== Dnajc9 DnaJ heat shock protein family (Hsp40) member C9 in Rattus norvegicus ==

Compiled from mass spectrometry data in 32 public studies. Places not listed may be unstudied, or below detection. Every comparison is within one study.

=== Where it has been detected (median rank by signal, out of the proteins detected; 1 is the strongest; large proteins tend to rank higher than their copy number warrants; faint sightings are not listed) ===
- R28 cells; #540 of 4200 (1 study)
- heart primordium; #760 of 7200 (1 study)
- primitive heart tube; #990 of 7100 (1 study)
- INS-1 cells; #1000 of 5000 (1 study)
- INS-1E cells; #1200 of 6300 (2 studies, 860 to 1500)
- PC12 cells; #1500 of 3700 (2 studies, 1200 to 1700)
- thymus; #1600 of 3800 (1 study)
- astrocytes; #1600 of 3700 (1 study)
- spinal cord; #2200 of 7100 (1 study)
- ovary; #1400 of 2400 (1 study)
- cultured neuronal cells; #2500 of 6300 (1 study)
- neurointermediate lobe of pituitary; #2800 of 7400 (2 studies, 2300 to 3400)
- cardiomyocytes; #2300 of 4700 (2 studies, 2200 to 2500)
- glomerulus; #2700 of 6200 (1 study)
- RCS cells; #2100 of 3400 (1 study)
- NR8383 cells; #2800 of 6000 (1 study)
- right atrium; #2800 of 5700 (1 study)
- kidney tubules; #3000 of 5900 (1 study)
- left ventricle; #2800 of 5400 (1 study)
- heart; #3200 of 6500 (2 studies, 2400 to 4100)
- liver; #2400 of 3500 (1 study)
- left atrium; #3400 of 5600 (1 study)
- spermatids; #3000 of 4200 (1 study)
- testis; #3600 of 5600 (1 study)
- kidney; #4300 of 7600 (2 studies, 3800 to 4900)
- lung; #4500 of 7600 (2 studies, 2900 to 6100)
- hippocampus; #5800 of 8500 (2 studies, 5500 to 6100)

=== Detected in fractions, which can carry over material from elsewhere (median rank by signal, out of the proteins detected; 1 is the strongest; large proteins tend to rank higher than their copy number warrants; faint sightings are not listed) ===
- INS-1E cells, cytoplasm; #950 of 6800 (1 study)
- L6 myoblasts, membranes; #1300 of 6200 (1 study)
- INS-1E cells, nucleus; #1900 of 9300 (1 study)

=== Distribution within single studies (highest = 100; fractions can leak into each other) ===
- fractions of INS-1E cells: cytoplasm 100, whole 44, nucleus 38, membranes 8

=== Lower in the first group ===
- angiotumoroid (tumor cells plus microvascular fragments) vs tumor cell spheroid [angiotumoroids of primary rat breast tumor cells co-cultured with adipose-derived microvascular fragments in low-attachment culture vs spheroids of primary rat breast tumor cells grown in low-attachment culture]: 2.7x (n=4)
- 1 day of differentiation vs undifferentiated myoblasts [membrane-enriched fraction of rat L6 myoblast cell line differentiated into myotubes]: 1.6x (n=3)
- 3 days of differentiation vs undifferentiated myoblasts [membrane-enriched fraction of rat L6 myoblast cell line differentiated into myotubes]: 2.7x (n=3)
- 7-day myotubes vs undifferentiated myoblasts [membrane-enriched fraction of rat L6 myoblast cell line differentiated into myotubes]: 3x (n=3)
- 24 h after oleic acid vs before treatment [lung tissue of rats]: 4.3x (n=3)
- cryoapplication spinal cord injury site vs intact (15 h) [spinal cord of adult Sprague-Dawley rats]: 1.6x (n=2)

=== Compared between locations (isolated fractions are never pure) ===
- defect callus with scaffold vs contralateral bone, non-diabetic rats, 21 days [femoral bone tissue of rats]: 1.8x lower (n=4)
- defect callus with scaffold vs contralateral bone, diabetic rats, 21 days [femoral bone tissue of rats]: 1.7x lower (n=4)
- cytoplasm vs total lysate [Rattus norvegicus INS-1E cells]: 1.6x higher (n=3)
- membrane fraction vs total lysate [Rattus norvegicus INS-1E cells]: 6.7x lower (n=3)